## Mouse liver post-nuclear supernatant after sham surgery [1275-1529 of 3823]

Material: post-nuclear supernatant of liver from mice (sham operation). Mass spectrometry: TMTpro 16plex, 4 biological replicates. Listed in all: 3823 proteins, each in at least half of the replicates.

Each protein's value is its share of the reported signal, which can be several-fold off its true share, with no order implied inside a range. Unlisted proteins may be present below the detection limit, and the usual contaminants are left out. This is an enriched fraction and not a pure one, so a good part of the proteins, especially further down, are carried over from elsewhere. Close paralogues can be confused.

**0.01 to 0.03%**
- Abcd3 – ATP-binding cassette sub-family D member 3
- Abcf2 – ATP-binding cassette sub-family F member 2
- Acaa1a – 3-ketoacyl-CoA thiolase A, peroxisomal
- Acsm1 – Acyl-coenzyme A synthetase ACSM1, mitochondrial
- Actr1a – Alpha-centractin
- Adsl – Adenylosuccinate lyase
- Adss1 – Adenylosuccinate synthetase isozyme 1
- Akap13 – A-kinase anchor protein 13
- Akt2 – RAC-beta serine/threonine-protein kinase
- Aldh16a1 – Aldehyde dehydrogenase family 16 member A1
- Ampd2 – AMP deaminase 2
- Ankfy1 – Rabankyrin-5
- Anxa11 – Annexin A11
- Anxa3 – Annexin A3
- Ap3b1 – AP-3 complex subunit beta-1
- Apmap – Adipocyte plasma membrane-associated protein
- Apoa4 – Apolipoprotein A-IV
- Arih2 – E3 ubiquitin-protein ligase ARIH2
- Arpc1a – Actin-related protein 2/3 complex subunit 1A
- Arpc4 – Actin-related protein 2/3 complex subunit 4
- Atp6v1d – V-type proton ATPase subunit D
- Aup1 – Lipid droplet-regulating VLDL assembly factor AUP1
- Azgp1 – Zinc-alpha-2-glycoprotein
- Baiap2l1 – BAR/IMD domain-containing adapter protein 2-like 1
- Blvra – Biliverdin reductase A
- Btf3l4 – Transcription factor BTF3 homolog 4
- Bub3 – Mitotic checkpoint protein BUB3
- Ca2 – Carbonic anhydrase 2
- Calu – Calumenin
- Capza1 – F-actin-capping protein subunit alpha-1
- Cavin2 – Caveolae-associated protein 2
- Ces2g – Carboxylic ester hydrolase
- Cfdp1 – Craniofacial development protein 1
- Cfl2 – Cofilin-2
- Chdh – Choline dehydrogenase, mitochondrial
- Chordc1 – Cysteine and histidine-rich domain-containing protein 1
- Clic1 – Chloride intracellular channel protein 1
- Clic4 – Chloride intracellular channel protein 4
- Clta – Clathrin light chain A
- Cmah – Cytidine monophosphate-N-acetylneuraminic acid hydroxylase
- Cope – Coatomer subunit epsilon
- Copg2 – Coatomer subunit gamma-2
- Coro1a – Coronin-1A
- Cpox – Oxygen-dependent coproporphyrinogen-III oxidase, mitochondrial
- Cpsf6 – Cleavage and polyadenylation specificity factor subunit 6
- Creg1 – Protein CREG1
- Crip2 – Cysteine-rich protein 2
- Cse1l – Exportin-2
- Cstb – Cystatin-B
- Ctbp1 – C-terminal-binding protein 1
- Ctnnd1 – Catenin delta-1
- Ctsb – Cathepsin B
- Ctsd – Cathepsin D
- Cul4a – Cullin-4A
- Cutc – Copper homeostasis protein cutC homolog
- Cyp2c37 – Cytochrome P450 2C37
- Cyp7b1 – Cytochrome P450 7B1
- Denr – Density-regulated protein
- Dis3l2 – DIS3-like exonuclease 2
- Dlst – Dihydrolipoyllysine-residue succinyltransferase component of 2-oxoglutarate dehydrogenase complex, mitochondrial
- Dnajb11 – DnaJ homolog subfamily B member 11
- Dnajb4 – DnaJ homolog subfamily B member 4
- Dpp9 – Dipeptidyl peptidase 9
- Dus3l – tRNA-dihydrouridine(47) synthase [NAD(P)(+)]-like
- Dync1li2 – Cytoplasmic dynein 1 light intermediate chain 2
- Ech1 – Delta(3,5)-Delta(2,4)-dienoyl-CoA isomerase, mitochondrial
- Ecm1 – Extracellular matrix protein 1
- Eif2b3 – Eukaryotic translation initiation factor 2B, subunit 3
- Eif2b4 – Translation initiation factor eIF2B subunit delta
- Eif4a2 – Eukaryotic initiation factor 4A-II
- Eloa – Elongin-A
- Esrp2 – Epithelial splicing regulatory protein 2
- Faah – Fatty-acid amide hydrolase 1
- Faf1 – FAS-associated factor 1
- Fcho2 – F-BAR domain only protein 2
- G3bp2 – Ras GTPase-activating protein-binding protein 2
- Gas2 – Growth arrest-specific protein 2
- Gbf1 – Golgi-specific brefeldin A-resistance guanine nucleotide exchange factor 1
- Gcdh – Glutaryl-CoA dehydrogenase, mitochondrial
- Gda – Guanine deaminase
- Gdi1 – Rab GDP dissociation inhibitor alpha
- Ggct – Gamma-glutamylcyclotransferase
- Ggcx – Vitamin K-dependent gamma-carboxylase
- Gimap4 – GTPase IMAP family member 4
- Glg1 – Golgi apparatus protein 1
- Glyat – Glycine N-acyltransferase
- Glyctk – Glycerate kinase
- Gne – Bifunctional UDP-N-acetylglucosamine 2-epimerase/N-acetylmannosamine kinase
- Gpd1l – Glycerol-3-phosphate dehydrogenase 1-like protein
- Gpx4 – Phospholipid hydroperoxide glutathione peroxidase GPX4
- Gstk1 – Glutathione S-transferase kappa 1
- Gstp2 – Glutathione S-transferase P 2
- Gstt2 – Glutathione S-transferase theta-2
- Gtpbp1 – GTP-binding protein 1
- H1-1 – Histone H1.1
- H2-Q10 – H-2 class I histocompatibility antigen, Q10 alpha chain
- Hbs1l – HBS1-like protein
- Hcls1 – Hematopoietic lineage cell-specific protein
- Hdac1 – Histone deacetylase 1
- Hectd3 – E3 ubiquitin-protein ligase HECTD3
- Hmga1 – High mobility group protein HMG-I/HMG-Y
- Hnrnpa0 – Heterogeneous nuclear ribonucleoprotein A0
- Hnrnph1 – Heterogeneous nuclear ribonucleoprotein H
- Hoga1 – 4-hydroxy-2-oxoglutarate aldolase, mitochondrial
- Hsd3b5 – NADPH-dependent 3-keto-steroid reductase Hsd3b5
- Hykk – Hydroxylysine kinase
- Ifi35 – Interferon-induced 35 kDa protein homolog
- Ighm – Immunoglobulin heavy constant mu
- Ik – Protein Red
- Ilf2 – Interleukin enhancer-binding factor 2
- Ilk – Scaffold protein ILK
- Inpp1 – Inositol polyphosphate 1-phosphatase
- Isoc1 – Isochorismatase domain-containing protein 1
- Ist1 – IST1 homolog
- Itgb1 – Integrin beta-1
- Iyd – Iodotyrosine deiodinase 1
- Kpna1 – Importin subunit alpha-5
- Ktn1 – Kinectin
- Lamp1 – Lysosome-associated membrane glycoprotein 1
- Lmnb1 – Lamin-B1
- Lpin1 – Phosphatidate phosphatase LPIN1
- Lrba – Lipopolysaccharide-responsive and beige-like anchor protein
- Luc7l3 – Luc7-like protein 3
- Lypla1 – Acyl-protein thioesterase 1
- Macrod1 – ADP-ribose glycohydrolase MACROD1
- Man1a1 – Mannosyl-oligosaccharide 1,2-alpha-mannosidase IA
- Mapk1 – Mitogen-activated protein kinase 1
- Mbl1 – Mannose-binding protein A
- Mbl2 – Mannose-binding protein C
- Memo1 – Protein MEMO1
- Metap1 – Methionine aminopeptidase 1
- Metap2 – Methionine aminopeptidase 2
- Mettl7a1 – Methyltransferase-like 7A1
- Mocos – Molybdenum cofactor sulfurase
- Mocs3 – Adenylyltransferase and sulfurtransferase MOCS3
- Mogs – Mannosyl-oligosaccharide glucosidase
- Mpst – 3-mercaptopyruvate sulfurtransferase
- Mtdh – Protein LYRIC
- Mup1 – Major urinary protein 1
- Myh14 – Myosin-14
- Nasp – Nuclear autoantigenic sperm protein
- Nat8f1 – N-acetyltransferase 8F1
- Nemf – Ribosome quality control complex subunit NEMF
- Ngly1 – Peptide-N(4)-(N-acetyl-beta-glucosaminyl)asparagine amidase
- Nit1 – Deaminated glutathione amidase
- Nop16 – Nucleolar protein 16
- Nop58 – Nucleolar protein 58
- Nudt4 – Diphosphoinositol polyphosphate phosphohydrolase 2
- Numb – Protein numb homolog
- Ogt – UDP-N-acetylglucosamine--peptide N-acetylglucosaminyltransferase 110 kDa subunit
- Osbpl1a – Oxysterol-binding protein-related protein 1
- Osgep – tRNA N6-adenosine threonylcarbamoyltransferase
- Pdcd4 – Programmed cell death protein 4
- Pdha1 – Pyruvate dehydrogenase E1 component subunit alpha, somatic form, mitochondrial
- Pds5b – Sister chromatid cohesion protein PDS5 homolog B
- Pdxdc1 – Pyridoxal-dependent decarboxylase domain-containing protein 1
- Pepd – Xaa-Pro dipeptidase
- Pgghg – Protein-glucosylgalactosylhydroxylysine glucosidase
- Pgm2 – Phosphopentomutase
- Phb2 – Prohibitin-2
- Phkb – Phosphorylase b kinase regulatory subunit beta
- Pik3ap1 – Phosphoinositide 3-kinase adapter protein 1
- Pmvk – Phosphomevalonate kinase
- Poldip3 – Polymerase delta-interacting protein 3
- Ppfibp2 – Liprin-beta-2
- Ppp1ca – Serine/threonine-protein phosphatase PP1-alpha catalytic subunit
- Ppp1r10 – Serine/threonine-protein phosphatase 1 regulatory subunit 10
- Prkaa1 – 5'-AMP-activated protein kinase catalytic subunit alpha-1
- Prkaca – cAMP-dependent protein kinase catalytic subunit alpha
- Prrc2a – Protein PRRC2A
- Psip1 – PC4 and SFRS1-interacting protein
- Psmb7 – Proteasome subunit beta type-7
- Psmb8 – Proteasome subunit beta type-8
- Psmd5 – 26S proteasome non-ATPase regulatory subunit 5
- Psme3 – Proteasome activator complex subunit 3
- Ptges3 – Prostaglandin E synthase 3
- Ptgr2 – Prostaglandin reductase 2
- Ptma – Prothymosin alpha
- Q80WR5 – UPF0688 protein C1orf174 homolog
- Rab2a – Ras-related protein Rab-2A
- Rab8a – Ras-related protein Rab-8A
- Rabep1 – Rab GTPase-binding effector protein 1
- Rabgap1 – Rab GTPase-activating protein 1
- Rac1 – Ras-related C3 botulinum toxin substrate 1
- Rack1 – Small ribosomal subunit protein RACK1
- Rapgef4 – Rap guanine nucleotide exchange factor 4
- Rbbp7 – Histone-binding protein RBBP7
- Rbm47 – RNA-binding protein 47
- Rcc2 – Protein RCC2
- Rdh11 – Retinol dehydrogenase 11
- Rela – Transcription factor p65
- Rock2 – Rho-associated protein kinase 2
- Rpn2 – Dolichyl-diphosphooligosaccharide--protein glycosyltransferase subunit 2
- Rufy1 – RUN and FYVE domain-containing protein 1
- Sart1 – U4/U6.U5 tri-snRNP-associated protein 1
- Sc5d – Lathosterol oxidase
- Scarb2 – Lysosome membrane protein 2
- Sec62 – Translocation protein SEC62
- Sec63 – Translocation protein SEC63 homolog
- Sel1l – Protein sel-1 homolog 1
- Selenbp1 – Methanethiol oxidase
- Septin11 – Septin-11
- Serpina1b – Alpha-1-antitrypsin 1-2
- Serpina1e – Alpha-1-antitrypsin 1-5
- Serpinf2 – Alpha-2-antiplasmin
- Setd3 – Actin-histidine N-methyltransferase
- Sf3a3 – Splicing factor 3A subunit 3
- Sgpl1 – Sphingosine-1-phosphate lyase 1
- Skic2 – Superkiller complex protein 2
- Skic3 – Superkiller complex protein 3
- Smap – Small acidic protein
- Smarca2 – SWI/SNF-related matrix-associated actin-dependent regulator of chromatin subfamily A member 2
- Snap29 – Synaptosomal-associated protein 29
- Snrpa – U1 small nuclear ribonucleoprotein A
- Snu13 – NHP2-like protein 1
- Snx12 – Sorting nexin-12
- Srp14 – Signal recognition particle 14 kDa protein
- Srr – Serine racemase
- Srsf3 – Serine/arginine-rich splicing factor 3
- Supt16h – FACT complex subunit SPT16
- Supt5h – Transcription elongation factor SPT5
- Svil – Supervillin
- Synrg – Synergin gamma
- Tbc1d15 – TBC1 domain family member 15
- Tecr – Very-long-chain enoyl-CoA reductase
- Tfg – TFG protein
- Thyn1 – Thymocyte nuclear protein 1
- Tln2 – Talin-2
- Tmem30a – Cell cycle control protein 50A
- Tns1 – Tensin-1
- Tomm34 – Mitochondrial import receptor subunit TOM34
- Ttpa – Alpha-tocopherol transfer protein
- Txlng – Gamma-taxilin
- Txndc5 – Thioredoxin domain-containing protein 5
- U2surp – U2 snRNP-associated SURP motif-containing protein
- Uba5 – Ubiquitin-like modifier-activating enzyme 5
- Ubap2l – Ubiquitin-associated protein 2-like
- Ube2v1 – Ubiquitin-conjugating enzyme E2 variant 1
- Ubxn4 – UBX domain-containing protein 4
- Uchl3 – Ubiquitin carboxyl-terminal hydrolase isozyme L3
- Uchl5 – Ubiquitin carboxyl-terminal hydrolase isozyme L5
- Usp16 – Ubiquitin carboxyl-terminal hydrolase 16
- Usp4 – Ubiquitin carboxyl-terminal hydrolase 4
- Usp8 – Ubiquitin carboxyl-terminal hydrolase 8
- Vat1 – Synaptic vesicle membrane protein VAT-1 homolog
- Vdac1 – Non-selective voltage-gated ion channel VDAC1
- Vps13c – Intermembrane lipid transfer protein VPS13C
- Vtn – Vitronectin
- Wbp11 – WW domain-binding protein 11
- Wrnip1 – ATPase WRNIP1
- Xrcc6 – X-ray repair cross-complementing protein 6
- Zc3h7b – Zinc finger CCCH type-containing 7B
- Zfr – Zinc finger RNA-binding protein
- Zfyve1 – Zinc finger FYVE domain-containing protein 1
- Znf598 – E3 ubiquitin-protein ligase ZNF598